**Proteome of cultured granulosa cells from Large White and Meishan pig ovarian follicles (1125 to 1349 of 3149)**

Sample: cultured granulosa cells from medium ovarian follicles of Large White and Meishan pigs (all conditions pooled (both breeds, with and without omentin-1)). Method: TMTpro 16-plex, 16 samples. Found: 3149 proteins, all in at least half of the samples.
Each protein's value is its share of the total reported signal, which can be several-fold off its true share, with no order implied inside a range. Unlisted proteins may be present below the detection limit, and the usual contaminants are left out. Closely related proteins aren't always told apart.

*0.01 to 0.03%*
Gene,Name
AAAS,Aladin WD repeat nucleoporin
ABCB8,Mitochondrial potassium channel ATP-binding subunit
ABCD1,ATP binding cassette subfamily D member 1
ABHD12,Lysophosphatidylserine lipase ABHD12
ACO1,Cytoplasmic aconitate hydratase
ADH5,S-(hydroxymethyl)glutathione dehydrogenase
AGPAT2,1-acyl-sn-glycerol-3-phosphate acyltransferase
AK4,"Adenylate kinase 4, mitochondrial"
AKR7A2,Aflatoxin B1 aldehyde reductase member 4
ALG9,Mannosyltransferase
ANGPTL3,Angiopoietin like 3
ANP32A,Acidic leucine-rich nuclear phosphoprotein 32 family member
AP2M1,AP-2 complex subunit mu
APCS,Serum amyloid P-component
APOE,Apolipoprotein E
ARHGDIB,Rho GDP dissociation inhibitor beta
ARL1,ADP-ribosylation factor-like protein 1
ATP9A,Phospholipid-transporting ATPase
AZGP1,"Alpha-2-glycoprotein 1, zinc-binding"
BRI3BP,BRI3 binding protein
BRIX1,Ribosome biogenesis protein BRX1 homolog
BZW1,Basic leucine zipper and W2 domains 1
CADM1,Cell adhesion molecule 1
CAPRIN1,Caprin-1 isoform 1
CAPZA2,F-actin-capping protein subunit alpha-2
CAVIN1,Caveolae associated protein 1
CD276,CD276 molecule
CDC73,Cell division cycle 73
CEMIP,Cell migration inducing hyaluronidase 1
CHAD,Chondroadherin
CHGA,Chromogranin-A
CHST3,Sulfotransferase
CISD2,CDGSH iron-sulfur domain-containing protein 2
CKM,Creatine kinase M-type
CMPK1,UMP-CMP kinase
CNDP2,Cytosolic non-specific dipeptidase
CNOT1,CCR4-NOT transcription complex subunit 1
COLEC10,Collectin subfamily member 10
COX7C,"Cytochrome c oxidase subunit 7C, mitochondrial"
CPNE3,Copine 3
CPSF2,Cleavage and polyadenylation specificity factor subunit 2
CRELD1,protein disulfide-isomerase
CRNKL1,Crooked neck pre-mRNA splicing factor 1
CSDE1,Cold shock domain containing E1
CSE1L,Exportin-2
CTSZ,cathepsin X
CUL7,Cullin 7
CYBC1,Essential for reactive oxygen species protein
CYP1B1,Cytochrome P450 1B1
CZIB,CXXC motif containing zinc binding protein
DCAKD,Dephospho-CoA kinase domain containing
DDB1,DNA damage-binding protein 1
DDX19A,RNA helicase
DHRS4,Dehydrogenase/reductase SDR family member 4
DHRS7B,Dehydrogenase/reductase SDR family member 7B
DIS3,"DIS3 homolog, exosome endoribonuclease and 3-5 exoribonuclease"
DNAJA2,DnaJ heat shock protein family (Hsp40) member A2
DNAJB1,DnaJ heat shock protein family (Hsp40) member B1
DNAJC10,DnaJ homolog subfamily C member 10
DNM1L,Dynamin-1-like protein
DSTN,Destrin
EGFR,Receptor protein-tyrosine kinase
EHMT2,Euchromatic histone lysine methyltransferase 2
EIF2S3,Eukaryotic translation initiation factor 2 subunit 3
EIF3A,Eukaryotic translation initiation factor 3 subunit A
EIF5,Eukaryotic translation initiation factor 5
EMC4,ER membrane protein complex subunit 4
EMC7,ER membrane protein complex subunit 7
EMD,Emerin
EPHX1,Epoxide hydrolase 1
ERH,Enhancer of rudimentary homolog
EXT1,Exostosin glycosyltransferase 1
F11,Coagulation factor XI
FADS1,Fatty acid desaturase 1
FADS2,Acyl-CoA 6-desaturase
FAH,Fumarylacetoacetase
FAM98A,Family with sequence similarity 98 member A
FARSA,phenylalanine--tRNA ligase
FBP1,"Fructose-1,6-bisphosphatase 1"
FHL1,Four and a half LIM domains 1
FLOT2,Flotillin
GALM,Galactose mutarotase
GCDH,"Glutaryl-CoA dehydrogenase, mitochondrial"
GCLM,GCS light chain
GEMIN5,Gem nuclear organelle associated protein 5
GET3,"Guided entry of tail-anchored proteins factor 3, ATPase"
GLDC,Glycine cleavage system P protein
GLIPR2,GLI pathosis related 2
GMPS,GMP synthase (glutamine-hydrolyzing)
GPAA1,Glycosylphosphatidylinositol anchor attachment 1
GPS1,G protein pathway suppressor 1
GSTM3,Glutathione S-transferase
GTF3C3,General transcription factor 3C polypeptide 3 isoform 1
GTPBP4,Nucleolar GTP-binding protein 1
HM13,Histocompatibility minor 13
HRG,Histidine-rich glycoprotein
HSD17B11,Estradiol 17-beta-dehydrogenase 11
HSPA4L,Heat shock protein family A (Hsp70) member 4 like
IDI1,isopentenyl-diphosphate Delta-isomerase
IK,IK cytokine
ISCU,Iron-sulfur cluster assembly enzyme
ITGA2,Integrin subunit alpha 2
KYAT3,Kynurenine--oxoglutarate transaminase 3
LARP1,"La ribonucleoprotein 1, translational regulator"
LAS1L,LAS1 like ribosome biosis factor
LOC110255332,Acyl-coenzyme A thioesterase 4
MACF1,Microtubule actin crosslinking factor 1
MAD1L1,Mitotic arrest deficient 1 like 1
MAP4,Microtubule-associated protein
MAT2A,S-adenosylmethionine synthase
MBOAT7,Lysophospholipid acyltransferase 7
MINPP1,Multiple inositol polyphosphate phosphatase 1
MIPEP,Mitochondrial intermediate peptidase
MRE11,Double-strand break repair protein
MRPL13,"39S ribosomal protein L13, mitochondrial"
MRPL37,Large ribosomal subunit protein mL37
MYDGF,Myeloid derived growth factor
MYO1E,Myosin IE
MYOC,Myocilin
NAV2,Neuron navigator 2
NCBP1,Nuclear cap binding protein subunit 1
NCEH1,Neutral cholesterol ester hydrolase 1
NDUFS4,"NADH dehydrogenase [ubiquinone] iron-sulfur protein 4, mitochondrial"
NDUFS5,NADH dehydrogenase [ubiquinone] iron-sulfur protein 5
NENF,Neudesin neurotrophic factor
NFIC/NFI,Nuclear factor 1 C-type
NHLRC2,NHL repeat containing 2
NOP2,NOP2 nucleolar protein
NSDHL,NAD(P) dependent steroid dehydrogenase-like
OCIAD1,OCIA domain-containing protein 1
OGT,UDP-N-acetylglucosamine--peptide N-acetylglucosaminyltransferase 110 kDa subunit
ORMDL1,ORM1-like protein
OXCT1,"Succinyl-CoA:3-ketoacid coenzyme A transferase 1, mitochondrial"
OXSM,beta-ketoacyl-[acyl-carrier-protein] synthase I
P01846,Ig lambda chain C region
PAF1,RNA polymerase II-associated factor 1 homolog
PCK2,phosphoenolpyruvate carboxykinase (GTP)
PCYOX1L,Prenylcysteine oxidase 1 like
PDIA5,protein disulfide-isomerase
PDLIM5,PDZ and LIM domain 5
PES1,Pescadillo homolog
PKHD1L1,PKHD1 like 1
PLOD2,procollagen-lysine 5-dioxygenase
PMS1,"PMS1 homolog 1, mismatch repair system component"
PPIF,Peptidyl-prolyl cis-trans isomerase
PPP2CA,Serine/threonine-protein phosphatase 2A catalytic subunit alpha isoform
PREB,Prolactin regulatory element-binding protein
PRKAR1A,cAMP-dependent protein kinase type I-alpha regulatory subunit
PRKAR2A,cAMP-dependent protein kinase type II-alpha regulatory subunit
PSAT1,Phosphoserine aminotransferase
PSIP1,PC4 and SFRS1-interacting protein
PSMA1,Proteasome subunit alpha type
PSMB4,Proteasome subunit beta type-4
PSMD5,26S proteasome non-ATPase regulatory subunit 5
PSME1,Proteasome activator complex subunit 1
PTGR3,Prostaglandin reductase 3
PTK7,Protein tyrosine kinase 7 (inactive)
PTPRF,protein-tyrosine-phosphatase
PTPRS,protein-tyrosine-phosphatase
PTRH2,peptidyl-tRNA hydrolase
RAB10,Ras-related protein Rab-10
RAB14,Ras-related protein Rab-14
RBP1,Retinol binding protein 1
RGN,Regucalcin
RHOG,Rho-related GTP-binding protein RhoG
RNH1,Ribonuclease inhibitor
RPL19,Large ribosomal subunit protein eL19
RPL27,Large ribosomal subunit protein eL27
RPL31,Large ribosomal subunit protein eL31
RPS13,Small ribosomal subunit protein uS15
RSL1D1,Ribosomal L1 domain containing 1
RSU1,Ras suppressor protein 1
RTCA,RNA 3-terminal phosphate cyclase
RTRAF,"RNA transcription, translation and transport factor protein"
SAAL1,Serum amyloid A like 1
SCAF8,SR-related CTD associated factor 8
SEC11A,Signal peptidase complex catalytic subunit SEC11
SEC31A,Protein transport protein Sec31A
SEC62,Translocation protein SEC62
SELENBP1,Methanethiol oxidase
SEPTIN7,Septin
SERPINB8,Serpin B8 isoform a
SH3BGRL3,SH3 domain-binding glutamic acid-rich-like protein
SKIC3,Tetratricopeptide repeat protein 37
SKP1,S-phase kinase-associated protein 1
SLC25A10,Solute carrier family 25 member 10
SLC25A4,ADP/ATP translocase
SNRPD1,Small nuclear ribonucleoprotein Sm D1
SNTB2,Syntrophin beta 2
SNX2,Sorting nexin-2
SOD1,Superoxide dismutase [Cu-Zn]
SON,SON DNA and RNA binding protein
SORD,Sorbitol dehydrogenase
SPCS1,Signal peptidase complex subunit 1
SRP54,Signal recognition particle 54 kDa protein
STIM1,Stromal interaction molecule 1
SUMO2/SUMO4,Small ubiquitin-related modifier 2
SUPT16H,FACT complex subunit
SUPV3L1,"ATP-dependent RNA helicase SUPV3L1, mitochondrial"
TBL1XR1,TBL1X/Y related 1
TIMM50,Mitochondrial import inner membrane translocase subunit TIM50
TMEM132C,Transmembrane protein 132C
TMEM201,Transmembrane protein 201
TMEM70,Transmembrane protein 70
TP53BP1,Tumor protein p53 binding protein 1
TPM3,Tropomyosin alpha-3 chain
TST,Sulfurtransferase
TUBB2A,Tubulin beta chain
TUBGCP3,Gamma-tubulin complex component
TXNL1,Thioredoxin like 1
UBA6,Ubiquitin like modifier activating enzyme 6
UFL1,E3 UFM1-protein ligase 1
UQCC1,Ubiquinol-cytochrome c reductase complex assembly factor 1
UQCRFS1,"Ubiquinol-cytochrome c reductase, Rieske iron-sulfur polypeptide 1"
UTP20,UTP20 small subunit processome component
VAPA,Vesicle-associated membrane protein-associated protein A
VAT1,Synaptic vesicle membrane protein VAT-1 homolog
VCAM1,Vascular cell adhesion molecule 1
VPS35,Vacuolar protein sorting-associated protein 35
WRNIP1,ATPase WRNIP1 isoform 1
XRCC6,X-ray repair cross complementing 6
YKT6,YKT6 v-SNARE homolog
YWHAG,14-3-3 protein gamma
ZC3HAV1,Zinc finger CCCH-type antiviral protein 1 isoform 1
ZFPM1,"Zinc finger protein, FOG family member 1"